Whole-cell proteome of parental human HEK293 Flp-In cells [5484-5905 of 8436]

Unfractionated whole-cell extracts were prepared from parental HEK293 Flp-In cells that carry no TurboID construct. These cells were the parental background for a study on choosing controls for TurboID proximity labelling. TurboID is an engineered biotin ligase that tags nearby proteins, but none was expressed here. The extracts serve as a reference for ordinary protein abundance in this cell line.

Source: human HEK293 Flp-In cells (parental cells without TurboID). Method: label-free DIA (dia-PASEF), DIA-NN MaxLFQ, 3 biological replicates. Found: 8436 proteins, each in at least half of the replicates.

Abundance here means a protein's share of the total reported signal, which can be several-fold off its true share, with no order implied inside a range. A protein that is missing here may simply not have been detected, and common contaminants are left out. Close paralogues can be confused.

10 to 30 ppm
  ABHD11 (sn-1-specific diacylglycerol lipase ABHD11)
  ABHD16A (Phosphatidylserine lipase ABHD16A)
  ACAD10 (Acyl-CoA dehydrogenase family member 10)
  ACAP2 (Arf-GAP with coiled-coil, ANK repeat and PH domain-containing protein 2)
  ACBD6 (Acyl-CoA-binding domain-containing protein 6)
  ACE (Angiotensin-converting enzyme)
  ACSS2 (Acetyl-coenzyme A synthetase, cytoplasmic)
  ADARB1 (Double-stranded RNA-specific editase 1)
  ADAT1 (tRNA-specific adenosine deaminase 1)
  ADIPOR2 (Adiponectin receptor protein 2)
  AEBP2 (Zinc finger protein AEBP2)
  AGO1 (Protein argonaute-1)
  AHCYL2 (Adenosylhomocysteinase 3)
  AKTIP (AKT-interacting protein)
  ALG11 (GDP-Man:Man(3)GlcNAc(2)-PP-Dol alpha-1,2-mannosyltransferase)
  ALG12 (Dol-P-Man:Man(7)GlcNAc(2)-PP-Dol alpha-1,6-mannosyltransferase)
  ALG13 (UDP-N-acetylglucosamine transferase subunit ALG13)
  ALKBH2 (DNA oxidative demethylase ALKBH2)
  ALX1 (ALX homeobox protein 1)
  AMD1 (S-adenosylmethionine decarboxylase proenzyme)
  AMMECR1 (Nuclear protein AMMECR1)
  ANKS6 (Ankyrin repeat and SAM domain-containing protein 6)
  AP1S3 (AP-1 complex subunit sigma-3)
  AP3M2 (AP-3 complex subunit mu-2)
  AP4S1 (AP-4 complex subunit sigma-1)
  AP5M1 (AP-5 complex subunit mu-1)
  APPL2 (DCC-interacting protein 13-beta)
  ARHGEF10 (Rho guanine nucleotide exchange factor 10)
  ARHGEF11 (Rho guanine nucleotide exchange factor 11)
  ARHGEF16 (Rho guanine nucleotide exchange factor 16)
  ARK2N (Protein ARK2N)
  ARL14EP (ARL14 effector protein)
  ARL15 (ADP-ribosylation factor-like protein 15)
  ARL5B (ADP-ribosylation factor-like protein 5B)
  ATG101 (Autophagy-related protein 101)
  ATG13 (Autophagy-related protein 13)
  ATG4C (Cysteine protease ATG4C)
  ATP8A1 (Phospholipid-transporting ATPase IA)
  ATXN1L (Ataxin-1-like)
  B3GNTL1 (Queuosine-tRNA galactosyltransferase)
  B4GALT1 (Beta-1,4-galactosyltransferase 1)
  B4GALT5 (Beta-1,4-galactosyltransferase 5)
  BICC1 (Protein bicaudal C homolog 1)
  BLOC1S2 (Biogenesis of lysosome-related organelles complex 1 subunit 2)
  BLTP2 (Bridge-like lipid transfer protein family member 2)
  BMP2K (BMP-2-inducible protein kinase)
  BORCS6 (BLOC-1-related complex subunit 6)
  BORCS8 (BLOC-1-related complex subunit 8)
  BRMS1L (Breast cancer metastasis-suppressor 1-like protein)
  C5orf34 (Uncharacterized protein C5orf34)
  C8orf82 (UPF0598 protein C8orf82)
  C9orf40 (Uncharacterized protein C9orf40)
  CABLES1 (CDK5 and ABL1 enzyme substrate 1)
  CACNA2D1 (Voltage-dependent calcium channel subunit alpha-2/delta-1)
  CAMSAP2 (Calmodulin-regulated spectrin-associated protein 2)
  CANT1 (Soluble calcium-activated nucleotidase 1)
  CCDC127 (Coiled-coil domain-containing protein 127)
  CCDC138 (Coiled-coil domain-containing protein 138)
  CCDC8 (Coiled-coil domain-containing protein 8)
  CCNL1 (Cyclin-L1)
  CD44 (CD44 antigen)
  CD58 (Lymphocyte function-associated antigen 3)
  CDC42EP4 (Cdc42 effector protein 4)
  CDC7 (Cell division cycle 7-related protein kinase)
  CDCA3 (Cell division cycle-associated protein 3)
  CDCA5 (Sororin)
  CDK8 (Cyclin-dependent kinase 8)
  CEBPB (CCAAT/enhancer-binding protein beta)
  CEMIP2 (Cell surface hyaluronidase CEMIP2)
  CERS6 (Ceramide synthase 6)
  CFAP97 (Cilia- and flagella-associated protein 97)
  CIAO3 (Cytosolic iron-sulfur assembly component 3)
  CIC (Protein capicua homolog)
  CLN8 (Protein CLN8)
  CNOT4 (CCR4-NOT transcription complex subunit 4)
  COG3 (Conserved oligomeric Golgi complex subunit 3)
  COMTD1 (Catechol O-methyltransferase domain-containing protein 1)
  CPLX1 (Complexin-1)
  CRADD (Death domain-containing protein CRADD)
  CRAT (Carnitine O-acetyltransferase)
  CRIPT (Cysteine-rich PDZ-binding protein)
  CROT (Peroxisomal carnitine O-octanoyltransferase)
  CSPP1 (Centrosome and spindle pole-associated protein 1)
  CTCF (Transcriptional repressor CTCF)
  CTIF (CBP80/20-dependent translation initiation factor)
  CTTNBP2NL (CTTNBP2 N-terminal-like protein)
  CWC25 (Pre-mRNA-splicing factor CWC25 homolog)
  CWF19L2 (CWF19-like protein 2)
  DAB2IP (Disabled homolog 2-interacting protein)
  DCAF6 (DDB1- and CUL4-associated factor 6)
  DCP1B (mRNA-decapping enzyme 1B)
  DENND1A (DENN domain-containing protein 1A)
  DGCR8 (Microprocessor complex subunit DGCR8)
  DGUOK (Deoxyguanosine kinase, mitochondrial)
  DHODH (Dihydroorotate dehydrogenase (quinone), mitochondrial)
  DHX35 (Probable ATP-dependent RNA helicase DHX35)
  DIPK1B (Divergent protein kinase domain 1B)
  DIXDC1 (Dixin)
  DLG5 (Disks large homolog 5)
  DMAC1 (Distal membrane-arm assembly complex protein 1)
  DMAC2 (Distal membrane-arm assembly complex protein 2)
  DNAAF2 (Protein kintoun)
  DNTTIP1 (Deoxynucleotidyltransferase terminal-interacting protein 1)
  DOCK9 (Dedicator of cytokinesis protein 9)
  DONSON (Protein downstream neighbor of Son)
  DPH7 (Diphthine methyltransferase)
  DTNBP1 (Dysbindin)
  DTWD2 (tRNA-uridine aminocarboxypropyltransferase 2)
  DUSP14 (Dual specificity protein phosphatase 14)
  DYNC2LI1 (Cytoplasmic dynein 2 light intermediate chain 1)
  DYNLT3 (Dynein light chain Tctex-type 3)
  E2F1 (Transcription factor E2F1)
  E2F4 (Transcription factor E2F4)
  E2F6 (Transcription factor E2F6)
  EFHD1 (EF-hand domain-containing protein D1)
  EIF2AK1 (Eukaryotic translation initiation factor 2-alpha kinase 1)
  ENGASE (Cytosolic endo-beta-N-acetylglucosaminidase)
  EP400 (E1A-binding protein p400)
  EPDR1 (Mammalian ependymin-related protein 1)
  EPHA7 (Ephrin type-A receptor 7)
  EPHB2 (Ephrin type-B receptor 2)
  EPHB4 (Ephrin type-B receptor 4)
  EPN2 (Epsin-2)
  ERAP2 (Endoplasmic reticulum aminopeptidase 2)
  ESS2 (Splicing factor ESS-2 homolog)
  EVI5L (EVI5-like protein)
  EXTL2 (Exostosin-like 2)
  F8A1 (40-kDa huntingtin-associated protein)
  FAM120C (Constitutive coactivator of PPAR-gamma-like protein 2)
  FAM32A (Protein FAM32A)
  FAM8A1 (Protein FAM8A1)
  FBXW8 (F-box/WD repeat-containing protein 8)
  FHL2 (Four and a half LIM domains protein 2)
  FIG4 (Polyphosphoinositide phosphatase)
  FITM2 (Acyl-coenzyme A diphosphatase FITM2)
  FKBP15 (FK506-binding protein 15)
  FKRP (Ribitol 5-phosphate transferase FKRP)
  FMNL2 (Formin-like protein 2)
  FOXO3 (Forkhead box protein O3)
  FOXP1 (Forkhead box protein P1)
  GDE1 (Glycerophosphodiester phosphodiesterase 1)
  GFER (FAD-linked sulfhydryl oxidase ALR)
  GGA3 (ADP-ribosylation factor-binding protein GGA3)
  GID4 (Glucose-induced degradation protein 4 homolog)
  GLB1L2 (Beta-galactosidase-1-like protein 2)
  GPAT4 (Glycerol-3-phosphate acyltransferase 4)
  GPR180 (Integral membrane protein GPR180)
  GPRIN1 (G protein-regulated inducer of neurite outgrowth 1)
  GRB10 (Growth factor receptor-bound protein 10)
  GTF2H3 (General transcription factor IIH subunit 3)
  GTPBP3 (5-taurinomethyluridine-[tRNA] synthase subunit GTPB3, mitochondrial)
  HES1 (Transcription factor HES-1)
  HIC2 (Hypermethylated in cancer 2 protein)
  HIF1AN (Hypoxia-inducible factor 1-alpha inhibitor)
  HMG20B (SWI/SNF-related matrix-associated actin-dependent regulator of chromatin subfamily E member 1-related)
  HMGN3 (High mobility group nucleosome-binding domain-containing protein 3)
  HPS3 (BLOC-2 complex member HPS3)
  HPS5 (BLOC-2 complex member HPS5)
  HPSE (Heparanase)
  HRAS (GTPase HRas)
  HUS1 (Checkpoint protein HUS1)
  ICE2 (Little elongation complex subunit 2)
  IFRD1 (Interferon-related developmental regulator 1)
  IFT56 (Intraflagellar transport protein 56)
  IMPA2 (Inositol monophosphatase 2)
  INPP5A (Inositol polyphosphate-5-phosphatase A)
  INPP5K (Inositol polyphosphate 5-phosphatase K)
  INTS6 (Integrator complex subunit 6)
  IQGAP3 (Ras GTPase-activating-like protein IQGAP3)
  IRAK4 (Interleukin-1 receptor-associated kinase 4)
  ISG20L2 (Interferon-stimulated 20 kDa exonuclease-like 2)
  ITGA1 (Integrin alpha-1)
  ITGB3BP (Centromere protein R)
  JADE3 (Protein Jade-3)
  JAK1 (Tyrosine-protein kinase JAK1)
  JMJD4 (2-oxoglutarate and iron-dependent oxygenase JMJD4)
  KCMF1 (E3 ubiquitin-protein ligase KCMF1)
  KDM3A (Lysine-specific demethylase 3A)
  KDM6A (Lysine-specific demethylase 6A)
  KHDC4 (KH homology domain-containing protein 4)
  KLHL12 (Kelch-like protein 12)
  KLHL21 (Kelch-like protein 21)
  KLHL22 (Kelch-like protein 22)
  KMT2A (Histone-lysine N-methyltransferase 2A)
  KXD1 (KxDL motif-containing protein 1)
  LDLRAP1 (Low density lipoprotein receptor adapter protein 1)
  LIG4 (DNA ligase 4)
  LIPT2 (Octanoyl-[acyl-carrier-protein]:protein N-octanoyltransferase LIPT2, mitochondrial)
  LLGL2 (LLGL scribble cell polarity complex component 2)
  LONRF2 (LON peptidase N-terminal domain and RING finger protein 2)
  LPCAT2 (Lysophosphatidylcholine acyltransferase 2)
  LRCH2 (Leucine-rich repeat and calponin homology domain-containing protein 2)
  LRP1 (Prolow-density lipoprotein receptor-related protein 1)
  LRRC8C (Volume-regulated anion channel subunit LRRC8C)
  MAN2A1 (Alpha-mannosidase 2)
  MAP3K4 (Mitogen-activated protein kinase kinase kinase 4)
  MAPKAPK2 (MAP kinase-activated protein kinase 2)
  MAPKAPK3 (MAP kinase-activated protein kinase 3)
  MARK1 (Serine/threonine-protein kinase MARK1)
  MBOAT2 (Membrane-bound glycerophospholipid O-acyltransferase 2)
  MBTD1 (MBT domain-containing protein 1)
  MEAF6 (Chromatin modification-related protein MEAF6)
  MED9 (Mediator of RNA polymerase II transcription subunit 9)
  METTL26 (Methyltransferase-like 26)
  METTL9 (Protein-L-histidine N-pros-methyltransferase)
  MFGE8 (Lactadherin)
  MFN1 (Mitofusin-1)
  MFSD5 (Molybdate-anion transporter)
  Mgu (Uroporphyrinogen-III synthase)
  MIDEAS (Mitotic deacetylase-associated SANT domain protein)
  MIEF1 (Mitochondrial dynamics protein MIEF1)
  MIER1 (Mesoderm induction early response protein 1)
  MIF4GD (MIF4G domain-containing protein)
  MINDY1 (Ubiquitin carboxyl-terminal hydrolase MINDY-1)
  MKNK1 (MAP kinase-interacting serine/threonine-protein kinase 1)
  MKRN1 (E3 ubiquitin-protein ligase makorin-1)
  MPZL2 (Myelin protein zero-like protein 2)
  MTERF3 (Transcription termination factor 3, mitochondrial)
  MTF2 (Metal-response element-binding transcription factor 2)
  MTMR12 (Myotubularin-related protein 12)
  MTO1 (5-taurinomethyluridine-[tRNA] synthase subunit MTO1, mitochondrial)
  NADSYN1 (Glutamine-dependent NAD(+) synthetase)
  NAGPA (N-acetylglucosamine-1-phosphodiester alpha-N-acetylglucosaminidase)
  NAPB (Beta-soluble NSF attachment protein)
  NAT14 (Probable N-acetyltransferase 14)
  NCOA2 (Nuclear receptor coactivator 2)
  NCOA4 (Nuclear receptor coactivator 4)
  NHEJ1 (Non-homologous end-joining factor 1)
  NHSL3 (NHS-like protein 3)
  NKAPD1 (Uncharacterized protein NKAPD1)
  NLRX1 (NLR family member X1)
  NR2F6 (Nuclear receptor subfamily 2 group F member 6)
  NRBF2 (Nuclear receptor-binding factor 2)
  NRGN (Neurogranin)
  NSL1 (Kinetochore-associated protein NSL1 homolog)
  NUDT15 (Nucleotide triphosphate diphosphatase NUDT15)
  NUDT8 (Mitochondrial coenzyme A diphosphatase NUDT8)
  NUMBL (Numb-like protein)
  NUS1 (Dehydrodolichyl diphosphate synthase complex subunit NUS1)
  OBI1 (ORC ubiquitin ligase 1)
  OTUD4 (OTU domain-containing protein 4)
  OTUD7B (OTU domain-containing protein 7B)
  OXNAD1 (Oxidoreductase NAD-binding domain-containing protein 1)
  P3H3 (Prolyl 3-hydroxylase 3)
  PABIR2 (PABIR family member 2)
  PAG1 (Phosphoprotein associated with glycosphingolipid-enriched microdomains 1)
  PASK (PAS domain-containing serine/threonine-protein kinase)
  PBX1 (Pre-B-cell leukemia transcription factor 1)
  PCGF6 (Polycomb group RING finger protein 6)
  PCIF1 (mRNA (2'-O-methyladenosine-N(6)-)-methyltransferase)
  PCTP (Phosphatidylcholine transfer protein)
  PDE4DIP (Myomegalin)
  PDPK1 (3-phosphoinositide-dependent protein kinase 1)
  PHAF1 (Phagosome assembly factor 1)
  PHC1 (Polyhomeotic-like protein 1)
  PHF1 (PHD finger protein 1)
  PIAS2 (E3 SUMO-protein ligase PIAS2)
  PIEZO1 (Piezo-type mechanosensitive ion channel component 1)
  PIK3C2B (Phosphatidylinositol 4-phosphate 3-kinase C2 domain-containing subunit beta)
  PKNOX1 (Homeobox protein PKNOX1)
  PLCL2 (Inactive phospholipase C-like protein 2)
  PLEKHF2 (Pleckstrin homology domain-containing family F member 2)
  PLPP6 (Polyisoprenoid diphosphate/phosphate phosphohydrolase PLPP6)
  PLSCR1 (Phospholipid scramblase 1)
  POLR2M (DNA-directed RNA polymerase II subunit GRINL1A)
  PPIP5K1 (Inositol hexakisphosphate and diphosphoinositol-pentakisphosphate kinase 1)
  PPM1L (Protein phosphatase 1L)
  PPP1R14B (Protein phosphatase 1 regulatory subunit 14B)
  PPP1R21 (Protein phosphatase 1 regulatory subunit 21)
  PRDM10 (PR domain zinc finger protein 10)
  PRELID3B (PRELI domain containing protein 3B)
  PRKCH (Protein kinase C eta type)
  PRKD1 (Serine/threonine-protein kinase D1)
  PRMT7 (Protein arginine N-methyltransferase 7)
  PTDSS2 (Phosphatidylserine synthase 2)
  PTP4A2 (Protein tyrosine phosphatase type IVA 2)
  PTPN12 (Tyrosine-protein phosphatase non-receptor type 12)
  PUS3 (tRNA pseudouridine(38/39) synthase)
  PYROXD1 (Pyridine nucleotide-disulfide oxidoreductase domain-containing protein 1)
  RAB2B (Ras-related protein Rab-2B)
  RAB33B (Ras-related protein Rab-33B)
  RAB3B (Ras-related protein Rab-3B)
  RAB5IF (GEL complex subunit OPTI)
  RALA (Ras-related protein Ral-A)
  RAP2C (Ras-related protein Rap-2c)
  RAPGEF6 (Rap guanine nucleotide exchange factor 6)
  RAPH1 (Ras-associated and pleckstrin homology domains-containing protein 1)
  RASAL2 (Ras GTPase-activating protein nGAP)
  RAVER2 (Ribonucleoprotein PTB-binding 2)
  RBL2 (Retinoblastoma-like protein 2)
  RBM20 (RNA-binding protein 20)
  RBM23 (Probable RNA-binding protein 23)
  RBM45 (RNA-binding protein 45)
  RBSN (Rabenosyn-5)
  RCBTB1 (RCC1 and BTB domain-containing protein 1)
  RCHY1 (RING finger and CHY zinc finger domain-containing protein 1)
  RERE (Arginine-glutamic acid dipeptide repeats protein)
  RFLNB (Refilin-B)
  RFX1 (MHC class II regulatory factor RFX1)
  RIC8B (Chaperone Ric-8B)
  RMDN2 (Regulator of microtubule dynamics protein 2)
  RNF41 (E3 ubiquitin-protein ligase NRDP1)
  RRAGA (Ras-related GTP-binding protein A)
  RSBN1 (Lysine-specific demethylase 9)
  RUFY2 (RUN and FYVE domain-containing protein 2)
  RUSC1 (AP-4 complex accessory subunit RUSC1)
  SAMD1 (Sterile alpha motif domain-containing protein 1)
  SAP30L (Histone deacetylase complex subunit SAP30L)
  SATB2 (DNA-binding protein SATB2)
  SCRN2 (Secernin-2)
  SDHAF3 (Succinate dehydrogenase assembly factor 3, mitochondrial)
  SEC61A2 (Protein transport protein Sec61 subunit alpha isoform 2)
  SELENOS (Selenoprotein S)
  SENP6 (Sentrin-specific protease 6)
  SESN1 (Sestrin-1)
  SETD6 (N-lysine methyltransferase SETD6)
  SGPP1 (Sphingosine-1-phosphate phosphatase 1)
  SH3D19 (SH3 domain-containing protein 19)
  SH3KBP1 (SH3 domain-containing kinase-binding protein 1)
  SIL1 (Nucleotide exchange factor SIL1)
  SINHCAF (SIN3-HDAC complex-associated factor)
  SIRT6 (NAD-dependent protein deacylase sirtuin-6)
  SIX1 (Homeobox protein SIX1)
  SLAIN1 (SLAIN motif-containing protein 1)
  SLC12A9 (Solute carrier family 12 member 9)
  SLC1A4 (Neutral amino acid transporter A)
  SLC35A2 (UDP-galactose translocator)
  SLC35E1 (Solute carrier family 35 member E1)
  SLC39A6 (Zinc transporter ZIP6)
  SLC39A7 (Zinc transporter SLC39A7)
  SLC44A1 (Choline transporter-like protein 1)
  SLC4A2 (Anion exchange protein 2)
  SMARCAL1 (SWI/SNF-related matrix-associated actin-dependent regulator of chromatin subfamily A-like protein 1)
  SMIM10L1 (Small integral membrane protein 10-like protein 1)
  SNRNP48 (U11/U12 small nuclear ribonucleoprotein 48 kDa protein)
  SPATA2 (Spermatogenesis-associated protein 2)
  SRBD1 (S1 RNA-binding domain-containing protein 1)
  SRSF12 (Serine/arginine-rich splicing factor 12)
  SRSF8 (Serine/arginine-rich splicing factor 8)
  STAMBPL1 (AMSH-like protease)
  STX2 (Syntaxin-2)
  TADA3 (Transcriptional adapter 3)
  TAF4 (Transcription initiation factor TFIID subunit 4)
  TAF5L (TAF5-like RNA polymerase II p300/CBP-associated factor-associated factor 65 kDa subunit 5L)
  TAPT1 (Transmembrane anterior posterior transformation protein 1 homolog)
  TBC1D25 (TBC1 domain family member 25)
  TBCEL (Tubulin-specific chaperone cofactor E-like protein)
  TBP (TATA-box-binding protein)
  TCEAL3 (Transcription elongation factor A protein-like 3)
  TCEAL4 (Transcription elongation factor A protein-like 4)
  TCF25 (Ribosome quality control complex subunit TCF25)
  TDRKH (Tudor and KH domain-containing protein)
  TEAD3 (Transcriptional enhancer factor TEF-5)
  TENT2 (Poly(A) RNA polymerase GLD2)
  TICRR (Treslin)
  TJAP1 (Tight junction-associated protein 1)
  TMEM168 (Transmembrane protein 168)
  TMEM181 (Transmembrane protein 181)
  TMEM237 (Transmembrane protein 237)
  TMT1B (Thiol S-methyltransferase TMT1B)
  TNIK (TRAF2 and NCK-interacting protein kinase)
  TNIP1 (TNFAIP3-interacting protein 1)
  TNRC6A (Trinucleotide repeat-containing gene 6A protein)
  TNRC6C (Trinucleotide repeat-containing gene 6C protein)
  TOR1B (Torsin-1B)
  TRAF6 (TNF receptor-associated factor 6)
  TRAF7 (E3 ubiquitin-protein ligase TRAF7)
  TRAPPC10 (Trafficking protein particle complex subunit 10)
  TRIM32 (E3 ubiquitin-protein ligase TRIM32)
  TRMT13 (tRNA:m(4)X modification enzyme TRM13 homolog)
  TRNAU1AP (tRNA selenocysteine 1-associated protein 1)
  TSC22D4 (TSC22 domain family protein 4)
  TSHZ3 (Teashirt homolog 3)
  TSPYL2 (Testis-specific Y-encoded-like protein 2)
  TTC39C (Tetratricopeptide repeat protein 39C)
  TTC7B (Tetratricopeptide repeat protein 7B)
  TUBE1 (Tubulin epsilon chain)
  TUT7 (Terminal uridylyltransferase 7)
  TXNDC15 (Thioredoxin domain-containing protein 15)
  TYW3 (tRNA wybutosine-synthesizing protein 3 homolog)
  UACA (Uveal autoantigen with coiled-coil domains and ankyrin repeats)
  UBP1 (Upstream-binding protein 1)
  UBR3 (E3 ubiquitin-protein ligase UBR3)
  UPRT (Uracil phosphoribosyltransferase homolog)
  USE1 (Vesicle transport protein USE1)
  USP3 (Ubiquitin carboxyl-terminal hydrolase 3)
  UTP11 (Probable U3 small nucleolar RNA-associated protein 11)
  VANGL1 (Vang-like protein 1)
  VAV2 (Guanine nucleotide exchange factor VAV2)
  VCPIP1 (Deubiquitinating protein VCPIP1)
  VGLL4 (Transcription cofactor vestigial-like protein 4)
  VPS37C (Vacuolar protein sorting-associated protein 37C)
  WDR24 (GATOR2 complex protein WDR24)
  WDR25 (WD repeat-containing protein 25)
  WDR35 (WD repeat-containing protein 35)
  WDR37 (WD repeat-containing protein 37)
  WDR45 (WD repeat domain phosphoinositide-interacting protein 4)
  WDR47 (WD repeat-containing protein 47)
  WDR73 (Integrator complex assembly factor WDR73)
  WEE1 (Wee1-like protein kinase)
  WFS1 (Wolframin)
  WWP2 (NEDD4-like E3 ubiquitin-protein ligase WWP2)
  XPR1 (Solute carrier family 53 member 1)
  XYLB (Xylulose kinase)
  YBEY (Endoribonuclease YbeY)
  YIF1A (Protein YIF1A)
  YIPF4 (Protein YIPF4)
  ZC3H8 (Zinc finger CCCH domain-containing protein 8)
  ZCCHC10 (Zinc finger CCHC domain-containing protein 10)
  ZDHHC13 (Palmitoyltransferase ZDHHC13)
  ZFAND1 (AN1-type zinc finger protein 1)
  ZHX3 (Zinc fingers and homeoboxes protein 3)
  ZKSCAN1 (Zinc finger protein with KRAB and SCAN domains 1)
  ZMIZ1 (Zinc finger MIZ domain-containing protein 1)
  ZNF148 (Zinc finger protein 148)
  ZNF24 (Zinc finger protein 24)
  ZNF574 (Zinc finger protein 574)
  ZNF614 (Zinc finger protein 614)
  ZNF629 (Zinc finger protein 629)
  ZNF787 (Zinc finger protein 787)
  ZNHIT3 (Zinc finger HIT domain-containing protein 3)
  ZRANB3 (DNA annealing helicase and endonuclease ZRANB3)